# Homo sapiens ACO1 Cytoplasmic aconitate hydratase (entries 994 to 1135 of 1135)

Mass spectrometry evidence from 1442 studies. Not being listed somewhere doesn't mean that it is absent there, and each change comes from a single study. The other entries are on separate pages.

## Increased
- human SH-SY5Y neuroblastoma cells; retinoic acid then retinoic acid plus TPA in 3% FBS for 6 days vs undifferentiated: 1.6-fold (n=3)
- human SH-SY5Y neuroblastoma cells; differentiation for 10 days vs undifferentiated, wild type: 1.8-fold (n=3)
- human SK-HEP-1 hepatocellular carcinoma cells; 3D culture vs 2D culture: 2.1-fold (n=4)
- postoperative abdominal drain fluid from patients after pancreatic surgery; postoperative leakage vs no leakage, day 1 after surgery: 1.6-fold (n=14)
- laser-microdissected grey matter of temporal cortex from human post-mortem brain; semantic dementia vs non-demented controls: 1.5-fold (n=22)
- formalin-fixed paraffin-embedded testis biopsies from men with azoospermia; Sertoli cell only syndrome vs obstructive azoospermia with normal spermatogenesis: 1.7-fold (n=9)
- human naive pluripotent stem cells differentiated in 2D culture toward trophectoderm; 2% DMSO vs N2B27 medium without DMSO: 1.8-fold
- chromatin fraction of human U2OS cells; H2O2 (20 min) vs untreated: 1.9-fold (n=4)
- chromatin fraction of human U2OS cells; H2O2 (60 min) vs untreated: 1.9-fold (n=4)
- urothelial bladder cancer tissue from patients; stage T2-T3 grade 3 vs stage Ta grade 1 tumours: 3.3-fold (n=6)
- human WERI-RB1 retinoblastoma cells; etoposide-resistant WERI-ETOR vs parental WERI-RB1: 2.4-fold (n=5)

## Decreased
- human A375 melanoma cells; riboflavin-deficient vs 1 µM riboflavin medium, 96 h: 1.6-fold (n=5)
- human A375 melanoma cells; riboflavin-deficient vs 1 µM riboflavin medium, 144 h: 3.4-fold (n=5)
- human A549 lung epithelial cells carrying an ISG15-promoter Renilla reporter (AIR cells); IFN-beta deltaS13 10x vs mock: 1.5-fold (n=3)
- human acute myeloid leukaemia cells; TGS1 knockdown vs control shRNA: 2.4-fold (n=3)
- albumin-depleted amniotic fluid from pregnant women; about 31-33 weeks vs about 20 weeks of gestation: 1.7-fold (n=7)
- extracellular vesicles isolated from human amniotic fluid; term vs second trimester gestation: 6.7-fold (n=6)
- differentiated polarized monolayers of human ARPE-19 cells; LPS (24 h) vs untreated: 1.4-fold (n=3)
- primary B cells isolated from human peripheral blood and cultured; EBV infection (2 days) vs uninfected: 1.6-fold (n=3)
- primary B cells isolated from human peripheral blood and cultured; EBV infection (4 days) vs uninfected: 1.7-fold (n=3)
- primary B cells isolated from human peripheral blood and cultured; EBV infection (7 days) vs uninfected: 1.6-fold (n=3)
- primary B cells isolated from human peripheral blood and cultured; EBV infection (14 days) vs uninfected: 1.5-fold (n=3)
- primary B cells isolated from human peripheral blood and cultured; EBV infection (28 days) vs uninfected: 1.6-fold (n=3)
- primary human brain microvascular endothelial cells; paraquat (100 µM, 24 h) vs untreated: 4.3-fold (n=3)
- primary human brain microvascular endothelial cells expanded in culture; 100 µM paraquat (24 h) vs untreated: 3-fold (n=3)
- surgically resected breast tissue from patients with triple-negative breast cancer; triple-negative breast tumor vs matched adjacent non-tumor tissue: 1.9-fold (n=9)
- human BxPC-3 pancreatic ductal adenocarcinoma cells; RS-35d (20 µM, 24 h) vs DMSO vehicle: 1.8-fold (n=3)
- human Calu-3 lung adenocarcinoma cells; ancestral SARS-CoV-2 (7 days) vs UV-inactivated ancestral virus: 1.5-fold (n=3)
- human Calu-3 lung adenocarcinoma cells; ancestral SARS-CoV-2 (7 days) vs not infected: 1.5-fold (n=3)
- human Calu-3 lung adenocarcinoma cells; alpha variant SARS-CoV-2 (7 days) vs not infected: 1.5-fold (n=3)
- primary chronic lymphocytic leukemia B cells from peripheral blood of patients, cultured ex vivo; 48 h after BCR stimulation vs before stimulation: 1.8-fold (n=6)
- primary chronic lymphocytic leukemia B cells from peripheral blood of patients, cultured ex vivo; 96 h after BCR stimulation vs before stimulation: 2.2-fold (n=6)
- human cultured cells; cysteine vs untreated: 2.4-fold (n=3)
- pan-cytokeratin-positive keratinocytes laser-microdissected from FFPE skin biopsies of people; toxic epidermal necrolysis vs healthy skin: 1.8-fold (n=5)
- esophageal epithelial biopsies from adults; eosinophilic esophagitis vs healthy control: 2.3-fold (n=10)
- microdissected parenchymal regions of pancreas from pancreatic ductal adenocarcinoma patients; neoplastic parenchyma vs histologically healthy acinar parenchyma: 1.9-fold (n=9)
- human HAP1 cells; IFNα2a vs untreated, in USP18 knockout: 2.3-fold (n=3)
- human HEK293 cells; ATP5F1B knockout vs wild type: 1.7-fold (n=3)
- 3D spheroids of primary human hepatocytes; two weeks vs one week in culture, untreated: 1.5-fold (n=3)
- human HFF-1 foreskin fibroblasts; HCMV infection (48 h) vs mock, in wild-type cells: 3.1-fold (n=4)
- human HFF-1 foreskin fibroblasts; HCMV infection (72 h) vs mock, in wild-type cells: 2.8-fold (n=4)
- human HFF-1 foreskin fibroblasts; HCMV infection (48 h) vs mock, in ZAP knockout cells: 2.1-fold (n=4)
- human HFF-1 foreskin fibroblasts; HCMV infection (72 h) vs mock, in ZAP knockout cells: 2.4-fold (n=4)
- proliferative early-passage human IMR90 lung fibroblasts; DMAG-17 (3 days) vs untreated: 1.7-fold (n=3)
- human hiPSC-derived Ngn2-induced neurons vs human hiPSCs; Ngn2-induced neurons (18 days) vs hiPSCs: 2-fold (n=2)
- H9 human embryonic stem cells differentiating into induced neurons by NGN2 induction; day 6 vs day 0 of neuronal differentiation: 1.4-fold (n=2)
- H9 human embryonic stem cells differentiating into induced neurons by NGN2 induction; day 8 vs day 0 of neuronal differentiation: 1.5-fold (n=2)
- H9 human embryonic stem cells differentiating into induced neurons by NGN2 induction; day 10 vs day 0 of neuronal differentiation: 1.7-fold (n=2)
- H9 human embryonic stem cells differentiating into induced neurons by NGN2 induction; day 12 vs day 0 of neuronal differentiation: 1.7-fold (n=2)
- human iPSC-derived NGN2-induced glial-free excitatory neurons (igNeurons) differentiated from iPSCs; 9 days of differentiation vs undifferentiated iPSCs: 1.8-fold (n=3)
- human iPSC-derived cells carrying doxycycline-inducible NGN2, cultured feeder-free; day 7 of neuronal induction vs undifferentiated iPSCs: 2.2-fold (n=3)
- human iPSC-derived cells carrying doxycycline-inducible NGN2, cultured feeder-free; day 14 of neuronal induction vs undifferentiated iPSCs: 2.6-fold (n=3)
- human KOLF2.1J iPSCs differentiated into neurons in culture; day 7 of neuronal differentiation vs undifferentiated iPSCs: 5.1-fold (n=5)
- human KOLF2.1J iPSCs differentiated into neurons in culture; day 10 of neuronal differentiation vs undifferentiated iPSCs: 6.3-fold (n=5)
- human KOLF2.1J iPSCs differentiated into neurons in culture; day 14 of neuronal differentiation vs undifferentiated iPSCs: 5.5-fold (n=5)
- human KOLF2.1J iPSCs differentiated into neurons in culture; day 21 of neuronal differentiation vs undifferentiated iPSCs: 4.7-fold (n=5)
- human KOLF2.1J iPSCs differentiated into neurons in culture; day 28 of neuronal differentiation vs undifferentiated iPSCs: 5.1-fold (n=5)
- human NGN3-inducible iPSC-derived neurons (NGN3m line) differentiated in culture; day 5 vs day 0 of doxycycline-induced NGN3 differentiation: 2.5-fold (n=3)
- human NGN3-inducible iPSC-derived neurons (NGN3m line) differentiated in culture; day 5 vs day 3 of doxycycline-induced NGN3 differentiation: 2-fold (n=3)
- human Ff-I01 iPSCs differentiated into hepatocyte-like cells in 2D culture; day 7 of differentiation vs day 0 iPSCs: 2.7-fold (n=3)
- human Ff-I01 iPSCs differentiated into hepatocyte-like cells in 2D culture; day 9 of differentiation vs day 0 iPSCs: 1.7-fold (n=3)
- human Ff-I01 iPSCs differentiated into hepatocyte-like cells in 2D culture; day 11 of differentiation vs day 0 iPSCs: 1.4-fold (n=3)
- human K029A melanoma cells; chronic BRAF-inhibitor resistant vs parental, both DMSO-treated: 1.7-fold (n=3)
- adjacent non-tumour kidney tissue from patients with chromophobe renal cell carcinoma; chromophobe renal cell carcinoma tumour vs adjacent healthy kidney tissue: 2.6-fold (n=10)
- liver tissue from patients with hepatocellular carcinoma; hepatocellular carcinoma tumor vs adjacent non-tumor tissue: 3-fold (n=124)
- liver tissue of hepatocellular carcinoma patients; hepatocellular carcinoma tumor vs matched adjacent non-tumor tissue: 1.8-fold (n=8)
- formalin-fixed paraffin-embedded liver tissue from patients with hepatocellular carcinoma; lymphocyte-rich hepatocellular carcinoma vs adjacent normal tissue: 2.2-fold (n=13)
- immune cell-depleted cell pellets (tumor, hepatocyte and stromal cells) from liver tissue of patients with hepatocellular carcinoma; hepatocellular carcinoma tumor vs adjacent non-tumorous liver: 3.5-fold (n=29)
- RIPA-soluble protein fraction of human liver tissue; severe alcohol-related hepatitis vs healthy liver: 1.8-fold (n=11)
- cytosolic fraction of human MB135 myoblasts with inducible PABPN1 Ala16; doxycycline-induced expanded PABPN1 (Ala16) vs vehicle: 1.8-fold (n=3)
- human MCF7 breast cancer cells; long-term estrogen-deprived (LTED) vs parental, both serum-starved and unstimulated: 1.9-fold (n=3)
- human MCF7 breast cancer cells; tamoxifen-resistant (TAMR) vs parental, both serum-starved and unstimulated: 1.5-fold (n=3)
- human MCF7 breast cancer cells; long-term estrogen-deprived (LTED) cells in their own estrogen-free medium vs parental cells in normal medium: 1.8-fold (n=3)
- human MCF7 breast cancer cells; long-term estrogen deprivation vs parental regular medium: 1.6-fold (n=3)
- neural progenitor cells differentiated from human induced pluripotent stem cells vs human induced pluripotent stem cells; neural progenitor cells vs pluripotent stem cells: 2.4-fold (n=6)
- formalin-fixed paraffin-embedded pancreas tissue from people; acinar cell carcinoma vs normal: 3.1-fold (n=9)
- formalin-fixed paraffin-embedded pancreas tissue from people; pancreatoblastoma vs normal: 4.4-fold (n=9)
- formalin-fixed paraffin-embedded pancreas tissue from people; pancreatic ductal adenocarcinoma vs normal: 3.3-fold (n=9)
- human PaTu-8902 pancreatic cancer cells; 500 nM brequinar (7 days) vs DMSO: 1.8-fold (n=3)
- human PaTu-8902 pancreatic cancer cells; 5 uM brequinar (7 days) vs DMSO: 1.3-fold (n=3)
- human ReNcell neural stem cells differentiated into neurons; day 8 vs day 0 of neuronal induction, 3D culture: 1.5-fold (n=2)
- human ReNcell neural stem cells differentiated into neurons; day 18 vs day 0 of neuronal induction, 3D culture: 1.9-fold (n=2)
- human induced pluripotent stem cell-derived retinal pigment epithelium monolayers; 48 h after enzymatic dissociation vs undissociated monolayer: 1.4-fold (n=3)
- sonicate fluid from arthroplasty components removed at revision surgery from people; periprosthetic joint infection vs non-infectious arthroplasty failure: 3-fold (n=24)
- PMA-differentiated human THP-1 cells expressing dCas9-KRAB (CRISPRi); LPS (100 ng/ml, 8 h) vs unstimulated: 1.6-fold (n=6)
- culture supernatant of human THP-1 cells; TNF plus cycloheximide (24 h) vs before treatment: 10-fold (n=4)
- human TIG-3 diploid fibroblasts; hTERT and SV40 large/small T immortalization vs parental cells: 1.5-fold (n=4)
- human TIG-3 diploid fibroblasts; c-Myc overexpression vs immortalized TS cells: 1.5-fold (n=4)
- human U-2 OS osteosarcoma cells; 32 °C vs 37 °C in non-silencing control cells: 1.6-fold (n=4)
- human WaGa Merkel cell carcinoma cells; TA shRNA knockdown vs wild type (10 days): 3.1-fold (n=3)

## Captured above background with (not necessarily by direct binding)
- streptavidin pull-downs of BioID-labelled proteins from human Flp-In T-REx 293 cells; PIH1D1 BioID vs EGFP BioID, with FBS: quantified only in PIH1D1 FBS (n=3)
- immunoprecipitates from DSP-crosslinked human HCT116 cells; anti-Protrudin immunoprecipitation vs no-antibody control: 4.4-fold (n=3)
- BioID streptavidin pull-downs from human HEK293T cells; TRMT112-BirA* pull-down vs BirA* alone: 2.8-fold (n=5)
- streptavidin pull-downs of APEX2-labelled proteins from human HEK293T cells expressing APEX2 fusion constructs; wild-type ZFP36L1-APEX2 pull-down vs GFP-APEX2 control: 2.4-fold (n=3)
- APEX2 proximity-labelling streptavidin pull-downs from human U2OS Flp-In T-REx cells expressing mitochondria-anchored FRB-FIS1; APEX2-ULK1 wild type vs APEX2 alone, both tethered to mitochondria: quantified only in ULK1 wild-type (n=3)

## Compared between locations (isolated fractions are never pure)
- Homo sapiens; embryonal carcinoma cells vs foreskin fibroblasts: 2.2-fold lower (n=3)
- Homo sapiens; primary adipocytes vs stromal vascular fraction: 9.6-fold higher (n=7)
- extracellular vesicles isolated by density gradient from postmortem brain tissue of individuals with Alzheimer's disease; density fraction 4 (endo-lysosomal-enriched EVs) vs fraction 1 (plasma membrane-enriched EVs): 1.9-fold lower (n=8)
- extracellular vesicles isolated by density gradient from postmortem brain tissue of individuals with Alzheimer's disease; density fraction 8 vs fraction 1: 2.8-fold lower (n=5)
- archival FFPE triple-negative breast cancer tissue, laser-microdissected cellular neighborhoods; immune-enriched vs tumor-enriched cellular neighborhood: 2.2-fold higher (n=4)
- Homo sapiens; cancer-associated fibroblasts vs cancer cell lines: 2.7-fold higher (n=3)
- Homo sapiens CD4+ T cells; nucleus vs cytosol, resting cells: 3.2-fold lower (n=3)
- Homo sapiens CD4+ T cells; membrane/organelle fraction vs cytosol, resting cells: 3.2-fold lower (n=3)
- cortical brain tissue of healthy adult humans; isolated cerebral vessels vs bulk cortical tissue: 6.2-fold lower (n=4)
- Homo sapiens cultured cells; nucleus vs cytoplasm in mock-infected cells: quantified only in mock cytoplasm (n=4)
- Homo sapiens; embryonic stem cells vs foreskin fibroblasts: 1.9-fold lower (n=3)
- Homo sapiens; fibroblasts vs embryonic stem cells: 1.7-fold lower (n=3)
- laser-capture microdissected formalin-fixed lung tissue from humans; fibroblastic foci vs IPF alveoli: 6.2-fold higher (n=12)
- Homo sapiens; fibroblasts vs iPSCs: 1.8-fold higher (n=3)
- Homo sapiens; foreskin fibroblasts vs HS980 embryonic stem cells: 1.6-fold higher (n=3)
- Homo sapiens foreskin fibroblasts; nuclear vs cytoplasmic fraction, mock-infected: 5.8-fold lower (n=3)
- Homo sapiens plasma membrane; HBMEC/ciB vs hCMEC/D3 plasma membrane: 4.2-fold lower (n=3)
- Homo sapiens HEK293F cells; nuclear fraction vs cytoplasmic fraction: 9.5-fold lower (n=4)
- Homo sapiens; hepatic stellate cells vs hepatocytes: 8-fold lower (n=3)
- Homo sapiens; HepG2 cells vs PH5CH hepatocytes: 2.1-fold lower (n=3)
- Homo sapiens; HLE cells vs PH5CH hepatocytes: 3.2-fold lower (n=3)
- Homo sapiens; HT-29 cells vs iPSCs: 1.8-fold higher (n=3)
- Homo sapiens; hiPS cells vs HEK293 cells, both carrying inducible KRAB-dCas9: 3-fold higher (n=3)
- Homo sapiens; liver sinusoidal endothelial cells vs hepatocytes: 18-fold lower (n=3)
- extracellular vesicles from human MDA-MB-231 breast cancer cells; MoVes vs small EVs: 3.3-fold lower (n=3)
- human neural stem cells; nucleus vs whole cell input: 3.2-fold lower (n=4)
- human neural stem cells; nucleus vs cytosol: 4.3-fold lower (n=4)
- Homo sapiens; hSYN1::dTomato+ neurons vs SOX2::EGFP+ progenitors at day 40: 1.3-fold lower (n=3)
- Homo sapiens; hSYN1::dTomato+ neurons vs SOX2::EGFP+ progenitors at day 60: 1.3-fold lower (n=3)
- Homo sapiens; hSYN1::dTomato+ neurons vs SOX2::EGFP+ progenitors at day 90: 1.4-fold lower (n=3)
- Homo sapiens; islets vs exocrine tissue, non-pregnant: 2.6-fold lower (n=6)
- Homo sapiens; PC3 vs 22RV1 cells, both vehicle controls in full medium: 2.4-fold higher (n=2)
- Homo sapiens; regulatory T cells vs conventional CD4+ T cells: 1.6-fold lower (n=3)
- human SW480 colorectal cancer cells; small membrane-bound remnants vs cell lysate: 1.6-fold higher (n=3)
- human SW620 colorectal cancer cells; small membrane-bound remnants vs cell lysate: 1.7-fold higher (n=3)
- Homo sapiens; fibroblast-like synoviocytes vs mesenchymal stromal cells: 1.8-fold higher (n=5)
- Homo sapiens trophectoderm stem cells; extruded nanovesicles vs whole cell lysate: 38-fold lower (n=5)
- Homo sapiens trophectoderm stem cells; extracellular vesicles vs whole cell lysate: 1.5-fold higher (n=6)
- Homo sapiens; whole adipose tissue vs stromal vascular fraction: 4.2-fold higher (n=7)

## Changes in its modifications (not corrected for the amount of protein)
- K20 acetylation (P21399): human HAP1 cells; HDAC3 knockout with catalytically inactive HDAC3 vs wild type: 1.6-fold lower (n=3)
- K379 acetylation (P21399): human JJN3 multiple myeloma cells; KANSL2 knockout vs wild type: 1.7-fold lower (n=4)
- S138 phosphorylation (P21399): human BL-2 Burkitt lymphoma cells; 30 min anti-IgM stimulation vs unstimulated, both with DMSO solvent: 1.9-fold higher (n=2)
- S138 phosphorylation (P21399): human RPE1 epithelial cells; DYRK1B-SFB overexpression (doxycycline, 36 h) vs DYRK1B control line: 1.3-fold lower (n=2)
- S2 phosphorylation (P21399): human ML-1 cells; 10% serum (10 min) vs untreated: 2-fold higher (n=4)
- S708 phosphorylation (P21399): human retinal pigment epithelial cells; okadaic acid vs untreated: 2.3-fold higher (n=3)
- S711 phosphorylation (P21399): human RPE-1 retinal pigment epithelial cells; kinase-dead DYRK1A(K188R)-SFB vs wild-type DYRK1A-SFB overexpression: 1.7-fold lower (n=4)
- T628 phosphorylation (P21399): human cardiac myocytes (HCM) in culture; 10% serum (10 min) vs untreated: 12-fold higher (n=4)